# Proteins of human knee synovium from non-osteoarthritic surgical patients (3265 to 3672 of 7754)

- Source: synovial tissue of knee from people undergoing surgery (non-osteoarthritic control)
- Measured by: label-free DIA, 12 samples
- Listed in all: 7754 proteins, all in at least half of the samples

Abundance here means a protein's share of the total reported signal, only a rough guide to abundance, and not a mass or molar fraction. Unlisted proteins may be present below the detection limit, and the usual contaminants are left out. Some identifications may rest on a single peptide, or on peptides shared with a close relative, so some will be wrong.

| gene name | amount (ppm) | seen in |
| --- | --- | --- |
| GPR107 | 26 | 12/12 |
| PTRH2 | 26 | 12/12 |
| TRAPPC2/TRAPPC2B | 26 | 8/12 |
| PPIL1 | 26 | 12/12 |
| IBA57 | 26 | 12/12 |
| ZC3HAV1 | 26 | 12/12 |
| PI4K2A | 26 | 12/12 |
| DOCK1 | 26 | 12/12 |
| CANT1 | 26 | 12/12 |
| GDE1 | 26 | 12/12 |
| NIT2 | 26 | 12/12 |
| MRPL47 | 26 | 12/12 |
| PHF8 | 26 | 8/12 |
| CPOX | 26 | 12/12 |
| EIF2B5 | 26 | 12/12 |
| PDRG1 | 26 | 11/12 |
| MYO1G | 26 | 12/12 |
| UBE2A | 26 | 11/12 |
| TMLHE | 26 | 12/12 |
| CTDNEP1 | 26 | 11/12 |
| FBXO4 | 26 | 12/12 |
| SLC25A22 | 26 | 12/12 |
| STAG1 | 26 | 12/12 |
| PTCD3 | 26 | 12/12 |
| NUDT2 | 26 | 12/12 |
| DNASE2 | 26 | 12/12 |
| ATP2B2 | 26 | 7/12 |
| FBXO7 | 26 | 12/12 |
| GMPS | 26 | 12/12 |
| SNX8 | 26 | 12/12 |
| PDK3 | 26 | 12/12 |
| GLYR1 | 26 | 12/12 |
| PLEKHF1 | 26 | 12/12 |
| CPXM2 | 26 | 12/12 |
| TNPO2 | 26 | 12/12 |
| SMARCB1 | 26 | 12/12 |
| EML3 | 26 | 12/12 |
| YARS2 | 26 | 12/12 |
| CPT2 | 26 | 12/12 |
| ABCB7 | 26 | 12/12 |
| TRADD | 26 | 12/12 |
| BTN3A3 | 26 | 12/12 |
| CD68 | 26 | 12/12 |
| ABLIM2 | 26 | 11/12 |
| RNF2 | 26 | 12/12 |
| NAA15 | 26 | 12/12 |
| HLA-DMA | 26 | 12/12 |
| TXLNA | 26 | 12/12 |
| FIBP | 26 | 12/12 |
| MCCC1 | 26 | 12/12 |
| IGHV1-3 | 26 | 10/12 |
| CADM4 | 26 | 6/12 |
| MVB12A | 26 | 12/12 |
| SCAF8 | 26 | 12/12 |
| SAFB | 26 | 12/12 |
| GABARAPL2 | 26 | 12/12 |
| ARFGAP2 | 26 | 12/12 |
| FZD7 | 25 | 7/12 |
| SLC1A3 | 25 | 11/12 |
| STOML1 | 25 | 7/12 |
| TRNT1 | 25 | 12/12 |
| AFAP1L1 | 25 | 10/12 |
| MYEF2 | 25 | 10/12 |
| NKRF | 25 | 6/12 |
| NIF3L1 | 25 | 12/12 |
| RBM25 | 25 | 12/12 |
| TCEAL3 | 25 | 12/12 |
| RBP7 | 25 | 12/12 |
| UBE2L6 | 25 | 12/12 |
| PCBP3 | 25 | 9/12 |
| NUDT3 | 25 | 12/12 |
| TRIM21 | 25 | 12/12 |
| PGM2L1 | 25 | 12/12 |
| NUDT4 | 25 | 12/12 |
| BLOC1S6 | 25 | 12/12 |
| BIN3 | 25 | 12/12 |
| GORASP2 | 25 | 12/12 |
| PTGR3 | 25 | 12/12 |
| ADIRF | 25 | 11/12 |
| GOLGA5 | 25 | 12/12 |
| NUP155 | 25 | 12/12 |
| SLC22A3 | 25 | 7/12 |
| GFM1 | 25 | 12/12 |
| PIGG | 25 | 11/12 |
| NUCB1 | 25 | 12/12 |
| ZNF622 | 25 | 12/12 |
| SLC33A1 | 25 | 12/12 |
| ANTXR2 | 25 | 12/12 |
| ARMT1 | 25 | 12/12 |
| MRPL20 | 25 | 11/12 |
| GALC | 25 | 12/12 |
| IDE | 25 | 12/12 |
| ZNF512 | 25 | 12/12 |
| DOCK2 | 25 | 12/12 |
| DCUN1D5 | 25 | 12/12 |
| STOML2 | 25 | 12/12 |
| ENPEP | 25 | 11/12 |
| PTRH1 | 25 | 12/12 |
| PDLIM2 | 25 | 11/12 |
| OSBPL8 | 25 | 12/12 |
| SNX29 | 25 | 12/12 |
| CENPA | 25 | 9/12 |
| TMEM263 | 25 | 12/12 |
| RIPK1 | 25 | 12/12 |
| RAP1GDS1 | 25 | 12/12 |
| CLPTM1 | 25 | 12/12 |
| AGTRAP | 25 | 12/12 |
| PDP1 | 25 | 12/12 |
| C1QTNF7 | 25 | 11/12 |
| FARP1 | 25 | 12/12 |
| PLBD1 | 25 | 12/12 |
| NINJ1 | 25 | 12/12 |
| ARL14EP | 25 | 9/12 |
| GNB1L | 25 | 12/12 |
| SELPLG | 25 | 12/12 |
| RPTOR | 25 | 12/12 |
| PIGT | 25 | 12/12 |
| ACY1 | 25 | 12/12 |
| METTL17 | 25 | 9/12 |
| ENPP4 | 24 | 12/12 |
| SLC35B2 | 24 | 12/12 |
| IFI35 | 24 | 12/12 |
| VPS41 | 24 | 12/12 |
| PAM16 | 24 | 8/12 |
| C6orf47 | 24 | 12/12 |
| PID1 | 24 | 12/12 |
| LAS1L | 24 | 12/12 |
| ARMCX1 | 24 | 12/12 |
| BCKDK | 24 | 12/12 |
| LTBP2 | 24 | 12/12 |
| FBXO30 | 24 | 6/12 |
| ICMT | 24 | 12/12 |
| FMNL2 | 24 | 12/12 |
| NBN | 24 | 12/12 |
| CTBS | 24 | 12/12 |
| MLF2 | 24 | 12/12 |
| NTAN1 | 24 | 12/12 |
| GUCY1B1 | 24 | 11/12 |
| COMMD4 | 24 | 12/12 |
| PZP | 24 | 9/12 |
| UBE3A | 24 | 12/12 |
| ACAA1 | 24 | 12/12 |
| THUMPD3 | 24 | 12/12 |
| WDR18 | 24 | 12/12 |
| KCNAB2 | 24 | 12/12 |
| EXOSC2 | 24 | 12/12 |
| PARP12 | 24 | 12/12 |
| DNAJB1 | 24 | 12/12 |
| TRMT10C | 24 | 12/12 |
| SCYL1 | 24 | 12/12 |
| POLR2H | 24 | 12/12 |
| EXOC8 | 24 | 12/12 |
| SGPL1 | 24 | 12/12 |
| INPP5K | 24 | 12/12 |
| WLS | 24 | 12/12 |
| FANCG | 24 | 10/12 |
| LPA | 24 | 9/12 |
| NGLY1 | 24 | 12/12 |
| CKAP5 | 24 | 12/12 |
| CNOT11 | 24 | 11/12 |
| UBA7 | 24 | 12/12 |
| NDUFS6 | 24 | 12/12 |
| SPTLC1 | 24 | 12/12 |
| PTPN9 | 24 | 12/12 |
| SUSD5 | 24 | 7/12 |
| KIAA0513 | 24 | 10/12 |
| ANAPC15 | 24 | 12/12 |
| ARHGAP12 | 24 | 12/12 |
| ADGRE5 | 24 | 12/12 |
| TBL1XR1 | 24 | 12/12 |
| KHDRBS3 | 24 | 12/12 |
| HERC4 | 24 | 12/12 |
| SMARCC2 | 24 | 12/12 |
| SRRM1 | 24 | 12/12 |
| RPF2 | 24 | 12/12 |
| PUM1 | 24 | 12/12 |
| PTPN23 | 24 | 12/12 |
| UQCRB | 24 | 12/12 |
| PRKCA | 24 | 12/12 |
| OARD1 | 24 | 12/12 |
| DAP3 | 24 | 12/12 |
| CUL4A | 24 | 12/12 |
| ADSS1 | 24 | 12/12 |
| ABHD11 | 24 | 12/12 |
| YBX1 | 24 | 12/12 |
| UBE2G1 | 24 | 12/12 |
| CIAPIN1 | 24 | 12/12 |
| PIP4K2B | 24 | 12/12 |
| FRMD6 | 23 | 12/12 |
| MBOAT7 | 23 | 12/12 |
| SCAMP1 | 23 | 12/12 |
| ELAPOR2 | 23 | 12/12 |
| STEAP3 | 23 | 12/12 |
| CERCAM | 23 | 7/12 |
| P3H4 | 23 | 12/12 |
| RFC5 | 23 | 12/12 |
| NLGN2 | 23 | 9/12 |
| PURB | 23 | 12/12 |
| MDP1 | 23 | 11/12 |
| BCAS2 | 23 | 12/12 |
| TBC1D9B | 23 | 12/12 |
| CUL1 | 23 | 12/12 |
| C11orf68 | 23 | 12/12 |
| MRPL16 | 23 | 12/12 |
| RIC1 | 23 | 12/12 |
| SERPINE1 | 23 | 8/12 |
| DLG1 | 23 | 12/12 |
| SGTA | 23 | 12/12 |
| ELP2 | 23 | 12/12 |
| CSTF1 | 23 | 12/12 |
| MPG | 23 | 12/12 |
| GCLC | 23 | 12/12 |
| ACSL3 | 23 | 12/12 |
| ROMO1 | 23 | 9/12 |
| BLMH | 23 | 12/12 |
| ZBTB8OS | 23 | 6/12 |
| ZW10 | 23 | 12/12 |
| STK25 | 23 | 12/12 |
| SAP130 | 23 | 10/12 |
| ADPGK | 23 | 12/12 |
| VPS50 | 23 | 12/12 |
| NRBP1 | 23 | 12/12 |
| MINDY3 | 23 | 12/12 |
| MYD88 | 23 | 12/12 |
| KHNYN | 23 | 12/12 |
| SPATA20 | 23 | 12/12 |
| AHR | 23 | 12/12 |
| MAIP1 | 23 | 12/12 |
| GLA | 23 | 12/12 |
| UNC119 | 23 | 6/12 |
| TPD52 | 23 | 7/12 |
| MAN2B1 | 23 | 12/12 |
| MRPL46 | 23 | 12/12 |
| NUP62 | 23 | 12/12 |
| DHRS4 | 23 | 12/12 |
| PCTP | 23 | 12/12 |
| IFIT3 | 23 | 12/12 |
| DIABLO | 23 | 12/12 |
| MTREX | 23 | 12/12 |
| C1GALT1 | 23 | 12/12 |
| RASSF5 | 23 | 9/12 |
| KIF13A | 23 | 12/12 |
| ARSB | 23 | 12/12 |
| PALM2AKAP2 | 23 | 12/12 |
| DIPK1A | 23 | 6/12 |
| SCO2 | 23 | 11/12 |
| TPMT | 23 | 12/12 |
| GIPC1 | 23 | 12/12 |
| SUMF2 | 23 | 12/12 |
| RAB42 | 23 | 9/12 |
| ADI1 | 23 | 12/12 |
| PDE1B | 23 | 10/12 |
| RABL3 | 23 | 12/12 |
| PARP9 | 23 | 12/12 |
| NUDT1 | 23 | 12/12 |
| ECE1 | 23 | 12/12 |
| GNAO1 | 23 | 12/12 |
| ABCA6 | 23 | 12/12 |
| CPT1B | 23 | 6/12 |
| AOC2 | 23 | 7/12 |
| ASAP2 | 23 | 12/12 |
| LLGL1 | 23 | 12/12 |
| CLN6 | 23 | 12/12 |
| PPIG | 23 | 12/12 |
| ZBTB2 | 23 | 9/12 |
| CAD | 22 | 12/12 |
| SAAL1 | 22 | 12/12 |
| ARFIP1 | 22 | 12/12 |
| MPC1 | 22 | 12/12 |
| ABR | 22 | 12/12 |
| PIP5K1A | 22 | 12/12 |
| CCNK | 22 | 12/12 |
| PARP4 | 22 | 12/12 |
| OSTM1 | 22 | 12/12 |
| PPIF | 22 | 11/12 |
| ALDH1B1 | 22 | 12/12 |
| EXOC3 | 22 | 12/12 |
| CLDN5 | 22 | 11/12 |
| RHBDD2 | 22 | 12/12 |
| OXA1L | 22 | 12/12 |
| CWC22 | 22 | 12/12 |
| KCNJ8 | 22 | 10/12 |
| MRTO4 | 22 | 12/12 |
| TMEM63B | 22 | 12/12 |
| CADM1 | 22 | 12/12 |
| MX2 | 22 | 12/12 |
| TRAPPC5 | 22 | 12/12 |
| NLN | 22 | 12/12 |
| ACYP1 | 22 | 12/12 |
| UBE2F | 22 | 8/12 |
| FLAD1 | 22 | 12/12 |
| WDR77 | 22 | 12/12 |
| SURF1 | 22 | 12/12 |
| THSD4 | 22 | 10/12 |
| CNDP1 | 22 | 12/12 |
| AMDHD2 | 22 | 12/12 |
| LRRC40 | 22 | 12/12 |
| MTARC1 | 22 | 11/12 |
| SUOX | 22 | 12/12 |
| MAX | 22 | 10/12 |
| PANK4 | 22 | 12/12 |
| AKT1 | 22 | 12/12 |
| EIF1B | 22 | 8/12 |
| TMEM230 | 22 | 12/12 |
| TTN | 22 | 6/12 |
| RIN3 | 22 | 12/12 |
| MRPS18B | 22 | 12/12 |
| CIAO2A | 22 | 12/12 |
| PHKA2 | 22 | 12/12 |
| GSTA4 | 22 | 12/12 |
| WASH6P | 22 | 12/12 |
| SH3KBP1 | 22 | 12/12 |
| PPP6C | 22 | 12/12 |
| GALNT16 | 22 | 12/12 |
| ACSS3 | 22 | 12/12 |
| PFAS | 22 | 12/12 |
| PPID | 22 | 12/12 |
| NUP54 | 22 | 12/12 |
| IFIT2 | 22 | 12/12 |
| ATG5 | 22 | 12/12 |
| DOK3 | 22 | 12/12 |
| TBCD | 22 | 12/12 |
| PRPF31 | 22 | 12/12 |
| IGF2R | 22 | 12/12 |
| ARMC10 | 22 | 12/12 |
| RETREG1 | 22 | 7/12 |
| EIF2B3 | 22 | 12/12 |
| PIGU | 22 | 11/12 |
| PTPRG | 22 | 12/12 |
| TNFAIP3 | 22 | 7/12 |
| GALT | 22 | 12/12 |
| ERMP1 | 22 | 12/12 |
| SYNE1 | 22 | 12/12 |
| DTNB | 22 | 12/12 |
| SELP | 21 | 11/12 |
| IL17D | 21 | 11/12 |
| SLC19A3 | 21 | 10/12 |
| CDC42BPB | 21 | 12/12 |
| NUP98 | 21 | 12/12 |
| ACAD11 | 21 | 9/12 |
| TDP2 | 21 | 10/12 |
| ABI2 | 21 | 12/12 |
| SMAD3 | 21 | 12/12 |
| CRYZL1 | 21 | 12/12 |
| DYSF | 21 | 12/12 |
| FNDC3A | 21 | 12/12 |
| MRPS17 | 21 | 8/12 |
| SLC31A1 | 21 | 12/12 |
| PRNP | 21 | 12/12 |
| AGO2 | 21 | 12/12 |
| SERINC3 | 21 | 12/12 |
| SLC35C1 | 21 | 10/12 |
| CISD3 | 21 | 12/12 |
| VPS52 | 21 | 12/12 |
| ALG2 | 21 | 12/12 |
| CALHM5 | 21 | 11/12 |
| RCC1 | 21 | 12/12 |
| OCIAD2 | 21 | 9/12 |
| PLXDC1 | 21 | 12/12 |
| BCLAF1 | 21 | 12/12 |
| DCAKD | 21 | 12/12 |
| MAP1A | 21 | 12/12 |
| SIRT2 | 21 | 12/12 |
| PPP1R12C | 21 | 12/12 |
| PYCR3 | 21 | 12/12 |
| SMAD4 | 21 | 12/12 |
| KANSL3 | 21 | 12/12 |
| CBL | 21 | 12/12 |
| YAP1 | 21 | 12/12 |
| COMMD6 | 21 | 12/12 |
| PFKFB2 | 21 | 12/12 |
| DNLZ | 21 | 8/12 |
| ECPAS | 21 | 12/12 |
| ACADL | 21 | 8/12 |
| PCK1 | 21 | 11/12 |
| THOP1 | 21 | 12/12 |
| RGS19 | 21 | 10/12 |
| MFSD1 | 21 | 12/12 |
| MSH2 | 21 | 12/12 |
| CNOT1 | 21 | 12/12 |
| GOLGA3 | 21 | 12/12 |
| PTPRS | 21 | 12/12 |
| STXBP2 | 21 | 12/12 |
| LAMA2 | 21 | 12/12 |
| KPNA3 | 21 | 12/12 |
| UPF2 | 21 | 12/12 |
| CALB2 | 21 | 10/12 |
| TACO1 | 21 | 12/12 |
| PPIL4 | 21 | 12/12 |
| TATDN1 | 21 | 12/12 |
| ELAC2 | 21 | 12/12 |
| TBK1 | 21 | 12/12 |
| GJA1 | 21 | 12/12 |
| OSBPL2 | 21 | 12/12 |
| POLE3 | 21 | 10/12 |
| GALNT1 | 21 | 12/12 |
| NELFA | 21 | 12/12 |
| DR1 | 21 | 11/12 |
| PLAA | 21 | 12/12 |
| SH3BP1 | 21 | 12/12 |
| CADM3 | 21 | 12/12 |
| LPL | 21 | 9/12 |
| HIC1 | 21 | 10/12 |
| ALG1 | 21 | 12/12 |
| CBX7 | 21 | 12/12 |
| SELL | 21 | 11/12 |
| PRPH | 21 | 12/12 |
| GPAA1 | 21 | 12/12 |